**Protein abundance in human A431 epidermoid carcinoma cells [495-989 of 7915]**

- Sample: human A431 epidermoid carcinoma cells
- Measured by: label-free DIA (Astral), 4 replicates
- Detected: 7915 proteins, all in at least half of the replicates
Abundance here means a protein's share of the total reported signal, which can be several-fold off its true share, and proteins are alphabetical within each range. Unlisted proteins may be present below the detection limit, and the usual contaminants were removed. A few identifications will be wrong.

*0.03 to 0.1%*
Gene	Protein
ABCE1	ATP-binding cassette sub-family E member 1
AKR1A1	Aldo-keto reductase family 1 member A1
ANXA7	Annexin A7
AP2M1	AP-2 complex subunit mu
ARPC1B	Actin-related protein 2/3 complex subunit 1B
ARPC4	Actin-related protein 2/3 complex subunit 4
ATIC	Bifunctional purine biosynthesis protein ATIC
ATP5MF	ATP synthase F(0) complex subunit f, mitochondrial
ATP5PO	ATP synthase peripheral stalk subunit OSCP, mitochondrial
ATXN10	Ataxin-10
CAPN1	Calpain-1 catalytic subunit
CAPNS1	Calpain small subunit 1
CARM1	Histone-arginine methyltransferase CARM1
CD44	CD44 antigen
CHMP4B	Charged multivesicular body protein 4b
CNDP2	Cytosolic non-specific dipeptidase
COPA	Coatomer subunit alpha
COPB2	Coatomer subunit beta'
COX6C	Cytochrome c oxidase subunit 6C
CPNE1	Copine-1
CTNNA1	Catenin alpha-1
CYCS	Cytochrome c
DDX39A	ATP-dependent RNA helicase DDX39A
DHX15	ATP-dependent RNA helicase DHX15
DNAJA1	DnaJ homolog subfamily A member 1
DNAJA2	DnaJ homolog subfamily A member 2
DNAJC8	DnaJ homolog subfamily C member 8
ECHS1	Enoyl-CoA hydratase, mitochondrial
EDF1	Endothelial differentiation-related factor 1
EIF3H	Eukaryotic translation initiation factor 3 subunit H
EIF3L	Eukaryotic translation initiation factor 3 subunit L
EPRS1	Bifunctional glutamate/proline--tRNA ligase
ETF1	Eukaryotic peptide chain release factor subunit 1
ETFA	Electron transfer flavoprotein subunit alpha, mitochondrial
ETFB	Electron transfer flavoprotein subunit beta
FH	Fumarate hydratase, mitochondrial
GCLM	Glutamate--cysteine ligase regulatory subunit
GLO1	Lactoylglutathione lyase
GLRX3	Glutaredoxin-3
GLUD1	Glutamate dehydrogenase 1, mitochondrial
GSS	Glutathione synthetase
H1-0	Histone H1.0
H2BC13/H2BC5/H2BC14/…	Histone H2B type 1-L
HDGF	Hepatoma-derived growth factor
HLA-A	HLA class I histocompatibility antigen, A alpha chain
HM13	Signal peptide peptidase
ITGB4	Integrin beta-4
ITGB6	Integrin beta-6
JUP	Junction plakoglobin
KHSRP	Far upstream element-binding protein 2
KRT87P/KRT86/KRT83/…	Putative keratin-87 protein
LAMP1	Lysosome-associated membrane glycoprotein 1
LMAN1	Protein ERGIC-53
MAP2K1	Dual specificity mitogen-activated protein kinase kinase 1
MTCH2	Mitochondrial carrier homolog 2
MYDGF	Myeloid-derived growth factor
NAMPT	Nicotinamide phosphoribosyltransferase
NEDD8	Ubiquitin-like protein NEDD8
NPEPPS	Puromycin-sensitive aminopeptidase
NRAS/KRAS/HRAS	GTPase NRas
PDAP1	28 kDa heat- and acid-stable phosphoprotein
PDCD6	Programmed cell death protein 6
PDLIM1	PDZ and LIM domain protein 1
PRKACB/PRKACA	cAMP-dependent protein kinase catalytic subunit beta
PRKDC	DNA-dependent protein kinase catalytic subunit
PSMB6	Proteasome subunit beta type-6
PSMC3	26S proteasome regulatory subunit 6A
PSMD1	26S proteasome non-ATPase regulatory subunit 1
PTBP2	Polypyrimidine tract-binding protein 2
RAB5C	Ras-related protein Rab-5C
RARS1	Arginine--tRNA ligase, cytoplasmic
RBM8A	RNA-binding protein 8A
RCC1	Regulator of chromosome condensation
RCN1	Reticulocalbin-1
REEP5	Receptor expression-enhancing protein 5
RPN2	Dolichyl-diphosphooligosaccharide--protein glycosyltransferase subunit 2
RTN3	Reticulon-3
S100A16	Protein S100-A16
S100A2	Protein S100-A2
SEPTIN7	Septin-7
SF3B1	Splicing factor 3B subunit 1
SLC25A24	Mitochondrial adenyl nucleotide antiporter SLC25A24
SLIRP	SRA stem-loop-interacting RNA-binding protein, mitochondrial
SNRNP70	U1 small nuclear ribonucleoprotein 70 kDa
SRP9	Signal recognition particle 9 kDa protein
SSBP1	Single-stranded DNA-binding protein, mitochondrial
TECR	Very-long-chain enoyl-CoA reductase
TFRC	Transferrin receptor protein 1
TMEM109	Voltage-gated monoatomic cation channel TMEM109
TPD52L2	Tumor protein D54
TRAP1	Heat shock protein 75 kDa, mitochondrial
TSPO	Translocator protein
TUBB4A/TUBB/TUBB4B/…	Tubulin beta-4A chain
U2AF2	Splicing factor U2AF 65 kDa subunit
UBE2D3/UBE2D2	Ubiquitin-conjugating enzyme E2 D3
UQCRC2	Cytochrome b-c1 complex subunit 2, mitochondrial
WDR11	WD repeat-containing protein 11
XPO1	Exportin-1

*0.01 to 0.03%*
Gene	Protein
ACADVL	Very long-chain specific acyl-CoA dehydrogenase, mitochondrial
ACAT1	Acetyl-CoA acetyltransferase, mitochondrial
ACOT7	Cytosolic acyl coenzyme A thioester hydrolase
ACTL6A	Actin-like protein 6A
ACTR3	Actin-related protein 3
ADH5	Alcohol dehydrogenase class-3
ADK	Adenosine kinase
AGL	Glycogen debranching enzyme
AIFM1	Apoptosis-inducing factor 1, mitochondrial
AIMP1	Aminoacyl tRNA synthase complex-interacting multifunctional protein 1
AIMP2	Aminoacyl tRNA synthase complex-interacting multifunctional protein 2
ALDH18A1	Delta-1-pyrroline-5-carboxylate synthase
ALDH1A3	Retinaldehyde dehydrogenase 3
ALDH6A1	Methylmalonate-semialdehyde/malonate-semialdehyde dehydrogenase [acylating], mitochondrial
ALDH7A1	Alpha-aminoadipic semialdehyde dehydrogenase
ALDH9A1	4-trimethylaminobutyraldehyde dehydrogenase
ALDOC	Fructose-bisphosphate aldolase C
ANP32E	Acidic leucine-rich nuclear phosphoprotein 32 family member E
ANXA11	Annexin A11
ANXA3	Annexin A3
ANXA8L1/ANXA8	Annexin A8-like protein 1
AP1B1/AP2B1	AP-1 complex subunit beta-1
AP1G1	AP-1 complex subunit gamma-1
APEX1	DNA repair nuclease/redox regulator APEX1
API5	Apoptosis inhibitor 5
APMAP	Adipocyte plasma membrane-associated protein
APOBEC3B/APOBEC3A	DNA dC->dU-editing enzyme APOBEC-3B
ARCN1	Coatomer subunit delta
ARF5	ADP-ribosylation factor 5
ARHGAP1	Rho GTPase-activating protein 1
ARPC2	Actin-related protein 2/3 complex subunit 2
ARPC3	Actin-related protein 2/3 complex subunit 3
ARPC5	Actin-related protein 2/3 complex subunit 5
ASNS	Asparagine synthetase [glutamine-hydrolyzing]
ATOX1	Copper transport protein ATOX1
ATP1B1	Sodium/potassium-transporting ATPase subunit beta-1
ATP2A2	Sarcoplasmic/endoplasmic reticulum calcium ATPase 2
ATP5F1E/ATP5F1EP2	ATP synthase F(1) complex subunit epsilon, mitochondrial
ATP5MG	ATP synthase F(0) complex subunit g, mitochondrial
ATP5PD	ATP synthase peripheral stalk subunit d, mitochondrial
ATP6V1A	V-type proton ATPase catalytic subunit A
BAG2	BAG family molecular chaperone regulator 2
BID	BH3-interacting domain death agonist
BOLA2	BolA-like protein 2
BRIX1	Ribosome biogenesis protein BRX1 homolog
BTF3L4	Transcription factor BTF3 homolog 4
BUB3	Mitotic checkpoint protein BUB3
BZW1	eIF5-mimic protein 2
CA2	Carbonic anhydrase 2
CAD	Multifunctional protein CAD
CALM1/CALM2/CALM3	Calmodulin-1
CALU	Calumenin
CAND1	Cullin-associated NEDD8-dissociated protein 1
CAPG	Macrophage-capping protein
CAPN2	Calpain-2 catalytic subunit
CARHSP1	Calcium-regulated heat-stable protein 1
CAT	Catalase
CCDC25	Coiled-coil domain-containing protein 25
CD2AP	CD2-associated protein
CD47	Leukocyte surface antigen CD47
CD59	CD59 glycoprotein
CD63	CD63 antigen
CD9	CD9 antigen
CDC42	Cell division control protein 42 homolog
CDK1	Cyclin-dependent kinase 1
CHCHD2/CHCHD2P9	Coiled-coil-helix-coiled-coil-helix domain-containing protein 2
CHCHD3	MICOS complex subunit MIC19
CHMP1A	Charged multivesicular body protein 1a
CHORDC1	Cysteine and histidine-rich domain-containing protein 1
CMPK1	UMP-CMP kinase
CNBP	CCHC-type zinc finger nucleic acid binding protein
CNN2	Calponin-2
CNPY2	Protein canopy homolog 2
COPB1	Coatomer subunit beta
COPG1	Coatomer subunit gamma-1
CORO1B	Coronin-1B
CPNE3	Copine-3
CSNK2B	Casein kinase II subunit beta
CSRP1	Cysteine and glycine-rich protein 1
CTNND1	Catenin delta-1
CTSD	Cathepsin D
CYB5A	Cytochrome b5
CYB5R3	NADH-cytochrome b5 reductase 3
CYC1	Cytochrome c1, heme protein, mitochondrial
DAZAP1	DAZ-associated protein 1
DCXR	L-xylulose reductase
DDB1	DNA damage-binding protein 1
DDOST	Dolichyl-diphosphooligosaccharide--protein glycosyltransferase 48 kDa subunit
DDX1	ATP-dependent RNA helicase DDX1
DDX17	Probable ATP-dependent RNA helicase DDX17
DDX18	ATP-dependent RNA helicase DDX18
DDX27	Probable ATP-dependent RNA helicase DDX27
DDX39B	Spliceosome RNA helicase DDX39B
DEK	Protein DEK
DIAPH1	Protein diaphanous homolog 1
DKC1	H/ACA ribonucleoprotein complex subunit DKC1
DLD	Dihydrolipoyl dehydrogenase, mitochondrial
DNAJB1	DnaJ homolog subfamily B member 1
DNAJC7	DnaJ homolog subfamily C member 7
DR1	Protein Dr1
DRAP1	Dr1-associated corepressor
DSG2	Desmoglein-2
DSP	Desmoplakin
DTYMK	Thymidylate kinase
DYNC1H1	Cytoplasmic dynein 1 heavy chain 1
DYNLL2/DYNLL1	Dynein light chain 2, cytoplasmic
EBNA1BP2	Probable rRNA-processing protein EBP2
EEF1E1	Eukaryotic translation elongation factor 1 epsilon-1
EFTUD2	116 kDa U5 small nuclear ribonucleoprotein component
EHD2	EH domain-containing protein 2
EIF1AX	Eukaryotic translation initiation factor 1A, X-chromosomal
EIF2A	Eukaryotic translation initiation factor 2A
EIF3J	Eukaryotic translation initiation factor 3 subunit J
EIF4A2	Eukaryotic initiation factor 4A-II
EIF4B	Eukaryotic translation initiation factor 4B
EIF5	Eukaryotic translation initiation factor 5
EIF5B	Eukaryotic translation initiation factor 5B
ELOB	Elongin-B
ELOC	Elongin-C
ELOVL5	Very long chain fatty acid elongase 5
EML4	Echinoderm microtubule-associated protein-like 4
ENO3	Beta-enolase
ERH	Enhancer of rudimentary homolog
ERO1A	ERO1-like protein alpha
ERP29	Endoplasmic reticulum resident protein 29
ESD	S-formylglutathione hydrolase
EWSR1	RNA-binding protein EWS
F3	Tissue factor
FADD	FAS-associated death domain protein
FAM162A	Protein FAM162A
FAM3C	Protein FAM3C
FAM98B	Protein FAM98B
FARSB	Phenylalanine--tRNA ligase beta subunit
FBLL1	RNA 2'-O-methyltransferase FBLL1
FKBP3	Peptidyl-prolyl cis-trans isomerase FKBP3
FLNB	Filamin-B
FLOT1	Flotillin-1
FXR1	RNA-binding protein FXR1
G3BP2	Ras GTPase-activating protein-binding protein 2
GBP1	Guanylate-binding protein 1
GCN1	Stalled ribosome sensor GCN1
GFPT1	Glutamine--fructose-6-phosphate aminotransferase [isomerizing] 1
GGCT	Gamma-glutamylcyclotransferase
GNB1	Guanine nucleotide-binding protein G(I)/G(S)/G(T) subunit beta-1
GNB2	Guanine nucleotide-binding protein G(I)/G(S)/G(T) subunit beta-2
GORASP2	Golgi reassembly-stacking protein 2
GOT1	Aspartate aminotransferase, cytoplasmic
GRHPR	Glyoxylate reductase/hydroxypyruvate reductase
GSR	Glutathione reductase, mitochondrial
GSTO1	Glutathione S-transferase omega-1
GTPBP4	GTP-binding protein 4
GYG1	Glycogenin-1
H1-1	Histone H1.1
HADHB	Trifunctional enzyme subunit beta, mitochondrial
HARS1	Histidine--tRNA ligase, cytoplasmic
HAT1	Histone acetyltransferase type B catalytic subunit
HDLBP	Vigilin
HEBP1	Heme-binding protein 1
HLA-B	HLA class I histocompatibility antigen, B alpha chain
HMGB3	High mobility group protein B3
HMGCS1	Hydroxymethylglutaryl-CoA synthase, cytoplasmic
HNRNPUL2	Heterogeneous nuclear ribonucleoprotein U-like protein 2
HS2ST1	Heparan sulfate 2-O-sulfotransferase 1
HSD17B10	3-hydroxyacyl-CoA dehydrogenase type-2
HSD17B12	Very-long-chain 3-oxoacyl-CoA reductase
HUWE1	E3 ubiquitin-protein ligase HUWE1
HYOU1	Hypoxia up-regulated protein 1
IARS1	Isoleucine--tRNA ligase, cytoplasmic
IDH3A	Isocitrate dehydrogenase [NAD] subunit alpha, mitochondrial
IGF2BP3	Insulin-like growth factor 2 mRNA-binding protein 3
IL1A	Interleukin-1 alpha
IMMT	MICOS complex subunit MIC60
IPO7	Importin-7
ISG15	Ubiquitin-like protein ISG15
ITGA3	Integrin alpha-3
JPT1	Jupiter microtubule associated homolog 1
KATNAL2	Katanin p60 ATPase-containing subunit A-like 2
KIF5B	Kinesin-1 heavy chain
KPNA4	Importin subunit alpha-3
LBR	Delta(14)-sterol reductase LBR
LGALS3	Galectin-3
LGALS3BP	Galectin-3-binding protein
LIMA1	LIM domain and actin-binding protein 1
LSM6	U6 snRNA-associated Sm-like protein LSm6
LY6D	Lymphocyte antigen 6D
LYPLA1	Acyl-protein thioesterase 1
MAGOHB/MAGOH	Protein mago nashi homolog 2
MAP2K2	Dual specificity mitogen-activated protein kinase kinase 2
MAPK1	Mitogen-activated protein kinase 1
MARS1	Methionine--tRNA ligase, cytoplasmic
MATR3	Matrin-3
MCM2	DNA replication licensing factor MCM2
MCM3	DNA replication licensing factor MCM3
MCM5	DNA replication licensing factor MCM5
MCM6	DNA replication licensing factor MCM6
MCM7	DNA replication licensing factor MCM7
MCTS1/MCTS2	Malignant T-cell-amplified sequence 1
ME1	NADP-dependent malic enzyme
METAP2	Methionine aminopeptidase 2
MRPL11	Large ribosomal subunit protein uL11m
MRTO4	mRNA turnover protein 4 homolog
MSH6	DNA mismatch repair protein Msh6
MTA2	Metastasis-associated protein MTA2
MTAP	S-methyl-5'-thioadenosine phosphorylase
MTDH	Protein LYRIC
MVP	Major vault protein
MYBBP1A	Myb-binding protein 1A
MYL12B/MYL12A	Myosin regulatory light chain 12B
MYO1B	Unconventional myosin-Ib
MYOF	Myoferlin
NAA50	N-alpha-acetyltransferase 50
NANS	N-acetylneuraminate-9-phosphate synthase
NCKAP1	Nck-associated protein 1
NLRP2	NACHT, LRR and PYD domains-containing protein 2
NMT1	Glycylpeptide N-tetradecanoyltransferase 1
NNT	NAD(P) transhydrogenase, mitochondrial
NOP56	Nucleolar protein 56
NSFL1C	NSFL1 cofactor p47
NUCKS1	Nuclear ubiquitous casein and cyclin-dependent kinase substrate 1
NUDT21	Cleavage and polyadenylation specificity factor subunit 5
NUP107	Nuclear pore complex protein Nup107
NUP93	Nuclear pore complex protein Nup93
OTUB1	Ubiquitin thioesterase OTUB1
PABPC4	Polyadenylate-binding protein 4
PAK2	Serine/threonine-protein kinase PAK 2
PBK	Lymphokine-activated killer T-cell-originated protein kinase
PCMT1	Protein-L-isoaspartate(D-aspartate) O-methyltransferase
PCNP	PEST proteolytic signal-containing nuclear protein
PDCD10	Programmed cell death protein 10
PDCD6IP	Programmed cell death 6-interacting protein
PDF	Peptide deformylase, mitochondrial
PES1	Pescadillo homolog
PFDN2	Prefoldin subunit 2
PFKP	ATP-dependent 6-phosphofructokinase, platelet type
PGAM5	Serine/threonine-protein phosphatase PGAM5, mitochondrial
PGM1	Phosphoglucomutase-1
PGM3	Phosphoacetylglucosamine mutase
PGRMC1	Membrane-associated progesterone receptor component 1
PHF5A	PHD finger-like domain-containing protein 5A
PITPNB	Phosphatidylinositol transfer protein beta isoform
PKP2	Plakophilin-2
PNN	Pinin
PNP	Purine nucleoside phosphorylase
POLR3A	DNA-directed RNA polymerase III subunit RPC1
PPA2	Inorganic pyrophosphatase 2, mitochondrial
PPIF	Peptidyl-prolyl cis-trans isomerase F, mitochondrial
PPM1G	Protein phosphatase 1G
PPP1CA	Serine/threonine-protein phosphatase PP1-alpha catalytic subunit
PPP1R18	Phostensin
PPP5C	Serine/threonine-protein phosphatase 5
PRDX4	Peroxiredoxin-4
PRMT1	Protein arginine N-methyltransferase 1
PRPF8	Pre-mRNA-processing-splicing factor 8
PRPS1	Ribose-phosphate pyrophosphokinase 1
PSMB4	Proteasome subunit beta type-4
PSMB9	Proteasome subunit beta type-9
PSMD12	26S proteasome non-ATPase regulatory subunit 12
PSMD13	26S proteasome non-ATPase regulatory subunit 13
PSMD14	26S proteasome non-ATPase regulatory subunit 14
PSMD4	26S proteasome non-ATPase regulatory subunit 4
PSMD6	26S proteasome non-ATPase regulatory subunit 6
PSMD8	26S proteasome non-ATPase regulatory subunit 8
PSMF1	Proteasome inhibitor PI31 subunit
PSPH	Phosphoserine phosphatase
PTGFRN	Prostaglandin F2 receptor negative regulator
PTMS	Parathymosin
PUF60	Poly(U)-binding-splicing factor PUF60
PXN	Paxillin
QARS1	Glutamine--tRNA ligase
RAB13	Ras-related protein Rab-13
RAB14	Ras-related protein Rab-14
RAB21	Ras-related protein Rab-21
RAB2A	Ras-related protein Rab-2A
RALA	Ras-related protein Ral-A
RANGAP1	Ran GTPase-activating protein 1
RBM14	RNA-binding protein 14
RBM25	RNA-binding protein 25
RBM3	RNA-binding protein 3
RBM39	RNA-binding protein 39
RBM4B/RBM4	RNA-binding protein 4B
RBMX/RBMXL1	RNA-binding motif protein, X chromosome
RBMXL1	RNA binding motif protein, X-linked-like-1
RHOC	Rho-related GTP-binding protein RhoC
RIDA	2-iminobutanoate/2-iminopropanoate deaminase
RPF2	Ribosome production factor 2 homolog
RPL36A	Large ribosomal subunit protein eL42
RPS26	Small ribosomal subunit protein eS26
RPS6KA1	Ribosomal protein S6 kinase alpha-1
RRBP1	Ribosome-binding protein 1
RRM1	Ribonucleoside-diphosphate reductase large subunit
RRP12	RRP12-like protein
RTCB	RNA-splicing ligase RtcB homolog
S100A11	Protein S100-A11
S100A13	Protein S100-A13
SAE1	SUMO-activating enzyme subunit 1
SAR1A	Small COPII coat GTPase SAR1A
SARNP	SAP domain-containing ribonucleoprotein
SBDS	Ribosome maturation protein SBDS
SCD	Stearoyl-CoA desaturase
SCP2	Sterol carrier protein 2
SDHA	Succinate dehydrogenase [ubiquinone] flavoprotein subunit, mitochondrial
SDHB	Succinate dehydrogenase [ubiquinone] iron-sulfur subunit, mitochondrial
SEC62	Translocation protein SEC62
SEC63	Translocation protein SEC63 homolog
SEPTIN9	Septin-9
SERPINB1	Leukocyte elastase inhibitor
SERPINB5	Serpin B5
SF3A3	Splicing factor 3A subunit 3
SF3B2	Splicing factor 3B subunit 2
SF3B3	Splicing factor 3B subunit 3
SF3B6	Splicing factor 3B subunit 6
SH3GLB1	Endophilin-B1
SKP1	S-phase kinase-associated protein 1
SLC1A5	Neutral amino acid transporter B(0)
SLC25A1	Tricarboxylate transport protein, mitochondrial
SLC25A6	ADP/ATP translocase 3
SMAP	Small acidic protein
SMC4	Structural maintenance of chromosomes protein 4
SMS	Spermine synthase
SNAP29	Synaptosomal-associated protein 29
SND1	Staphylococcal nuclease domain-containing protein 1
SNRNP200	U5 small nuclear ribonucleoprotein 200 kDa helicase
SNRNP40	U5 small nuclear ribonucleoprotein 40 kDa protein
SNRPA1	U2 small nuclear ribonucleoprotein A'
SNRPB/SNRPN	Small nuclear ribonucleoprotein-associated proteins B and B'
SNRPB2	U2 small nuclear ribonucleoprotein B''
SNRPD1	Small nuclear ribonucleoprotein Sm D1
SNU13	NHP2-like protein 1
SOD2	Superoxide dismutase [Mn], mitochondrial
SPTAN1	Spectrin alpha chain, non-erythrocytic 1
SPTBN1	Spectrin beta chain, non-erythrocytic 1
SQSTM1	Sequestosome-1
SRM	Spermidine synthase
SRP72	Signal recognition particle subunit SRP72
SRPRA	Signal recognition particle receptor subunit alpha
SRPRB	Signal recognition particle receptor subunit beta
SRSF10	Serine/arginine-rich splicing factor 10
SRSF2	Serine/arginine-rich splicing factor 2
SRSF6	Serine/arginine-rich splicing factor 6
SRSF9	Serine/arginine-rich splicing factor 9
SSR4	Translocon-associated protein subunit delta
SSRP1	FACT complex subunit SSRP1
STAT3	Signal transducer and activator of transcription 3
STT3A	Dolichyl-diphosphooligosaccharide--protein glycosyltransferase subunit STT3A
SUCLG1	Succinate--CoA ligase [ADP/GDP-forming] subunit alpha, mitochondrial
SUPT16H	FACT complex subunit SPT16
SYNJ2BP	Synaptojanin-2-binding protein
TARDBP	TAR DNA-binding protein 43
TBCA	Tubulin-specific chaperone A
TBRG4	FAST kinase domain-containing protein 4
TCOF1	Treacle protein
TGM2	Protein-glutamine gamma-glutamyltransferase 2
THRAP3	Thyroid hormone receptor-associated protein 3
TICAM2/TMED7	TIR domain-containing adapter molecule 2
TK1	Thymidine kinase, cytosolic
TLN1	Talin-1
TMOD3	Tropomodulin-3
TMX1	Thioredoxin-related transmembrane protein 1
TMX3	Protein disulfide-isomerase TMX3
TNPO1	Transportin-1
TOMM34	Mitochondrial import receptor subunit TOM34
TOMM40	Mitochondrial import receptor subunit TOM40 homolog
TOMM70	Mitochondrial import receptor subunit TOM70
TOP1	DNA topoisomerase 1
TPR	Nucleoprotein TPR
TRIM25	E3 ubiquitin/ISG15 ligase TRIM25
TRIP13	Pachytene checkpoint protein 2 homolog
TSN	Translin
TTLL12	Tubulin--tyrosine ligase-like protein 12
TUBB6	Tubulin beta-6 chain
TUBB8/TUBB8B/TUBB4A/…	Tubulin beta-8 chain
TUT4	Terminal uridylyltransferase 4
TXNRD1	Thioredoxin reductase 1, cytoplasmic
U2AF1	Splicing factor U2AF 35 kDa subunit
UBE2I	SUMO-conjugating enzyme UBC9
UBE2M	NEDD8-conjugating enzyme Ubc12
UBE2V1	Ubiquitin-conjugating enzyme E2 variant 1
UCHL3	Ubiquitin carboxyl-terminal hydrolase isozyme L3
UGDH	UDP-glucose 6-dehydrogenase
UMPS	Uridine 5'-monophosphate synthase
UQCRFS1/UQCRFS1P1	Cytochrome b-c1 complex subunit Rieske, mitochondrial
USF3	Basic helix-loop-helix domain-containing protein USF3
USP5	Ubiquitin carboxyl-terminal hydrolase 5
USP7	Ubiquitin carboxyl-terminal hydrolase 7
VAMP8	Vesicle-associated membrane protein 8
VAPB	Vesicle-associated membrane protein-associated protein B/C
VARS1	Valine--tRNA ligase
VASP	Vasodilator-stimulated phosphoprotein
VDAC3	Non-selective voltage-gated ion channel VDAC3
VPS29	Vacuolar protein sorting-associated protein 29
VPS35	Vacuolar protein sorting-associated protein 35
VTA1	Vacuolar protein sorting-associated protein VTA1 homolog
WARS1	Tryptophan--tRNA ligase, cytoplasmic
WWC3	Protein WWC3
XPO5	Exportin-5
YWHAH	14-3-3 protein eta
ZNF207	BUB3-interacting and GLEBS motif-containing protein ZNF207